Title: Mus musculus Probable ribonuclease ZC3H12D (Zc3h12d)

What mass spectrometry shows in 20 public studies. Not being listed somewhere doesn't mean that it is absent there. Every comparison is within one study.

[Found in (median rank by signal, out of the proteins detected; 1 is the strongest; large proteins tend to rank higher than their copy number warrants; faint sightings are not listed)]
activated CD4+ T cells [rank 690 of 4600 (2 studies, 550 to 830)]
marginal zone B cells [rank 1700 of 4900 (1 study)]
splenic marginal zone B cells [rank 1700 of 4900 (1 study)]
lymph node T cells [rank 2800 of 7000 (1 study)]
bone marrow-derived macrophages [rank 3000 of 7200 (2 studies, 1800 to 4200)]
naive CD4+ T cells [rank 2700 of 4500 (1 study)]
CD4+ T cells [rank 3700 of 7100 (3 studies, 2900 to 4500)]
Th2 cells [rank 3800 of 7200 (1 study)]
activated B cells [rank 4100 of 7800 (2 studies, 4000 to 4100)]
activated splenocytes [rank 3400 of 5000 (1 study)]
B cells [rank 4300 of 7100 (2 studies, 4100 to 4500)]
CD8+ T cells [rank 4800 of 7100 (3 studies, 4500 to 4900)]

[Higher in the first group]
TLR9 ligand added vs none, in wild-type B cells stimulated with anti-IgM and anti-CD40, in splenic CD23+ B cells from mice, purified and stimulated in vitro: 1.3× (n=4)
TLR9 ligand added vs none, in Rock1 knockout B cells stimulated with anti-IgM and anti-CD40, in splenic CD23+ B cells from mice, purified and stimulated in vitro: 1.5× (n=4)
anti-CD40 + IL-4 (40 h) vs naive, in B cells purified from lymph nodes of adult C57BL/6 mice: 2.1× (n=3)
CD3/CD28 stimulation for 48 h vs not stimulated, Foxk1 knockout, in CD8+ T cells from wild-type mice: 1.6× (n=4)
DSS colitis day 10 vs healthy, in decellularized extracellular matrix of colon from mice: 1.9× (n=5)
DSS colitis day 80 vs healthy, in decellularized extracellular matrix of colon from mice: 3× (n=5)

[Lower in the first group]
activated vs naive, in primary B cells from mouse lymph nodes: 7.1× (n=3)
anti-IgM (40 h) vs naive, in B cells purified from lymph nodes of adult C57BL/6 mice: 4.2× (n=3)
anti-IgM + anti-CD40 (40 h) vs naive, in B cells purified from lymph nodes of adult C57BL/6 mice: 1.8× (n=3)
anti-IgM + anti-CD40 + IL-4 (40 h) vs naive, in B cells purified from lymph nodes of adult C57BL/6 mice: 1.8× (n=3)
anti-IgM + IL-4 (40 h) vs naive, in B cells purified from lymph nodes of adult C57BL/6 mice: 2.1× (n=3)
CD3/CD28 activation for 24 h vs non-stimulated, empty vector, in primary CD4+ T cells from mice transduced with an empty vector: 2.5× (n=4)
CD3/CD28 activation for 48 h vs non-stimulated, empty vector, in primary CD4+ T cells from mice transduced with an empty vector: 2.6× (n=4)
Dot1l knockout vs wild type, in mouse CD8 T cells activated and expanded in culture for 8 days: 1.6× (n=4)
SGC-0946 vs DMSO, in mouse CD8 T cells activated and expanded in culture for 8 days: 1.7× (n=4)

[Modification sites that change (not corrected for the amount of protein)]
S289 phosphorylation (Q8BIY3): ruxolitinib and EPO vs EPO alone, wild-type JAK2, in mouse Ba/F3 pro-B cells expressing JAK2: 1.5× lower (n=4)